# ppox, Protoporphyrinogen oxidase, Danio rerio [Q32LU4]

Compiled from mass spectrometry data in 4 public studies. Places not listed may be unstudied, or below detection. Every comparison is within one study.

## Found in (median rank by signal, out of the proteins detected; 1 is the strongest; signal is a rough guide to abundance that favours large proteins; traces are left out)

  atrium  rank 1700 of 5300 (1 study)
  sperm  rank 2100 of 4700 (1 study)
  ventricle  rank 2200 of 5000 (1 study)
  PAC2 cells  rank 3700 of 6400 (1 study)
  larval trunk  rank 4300 of 6800 (1 study)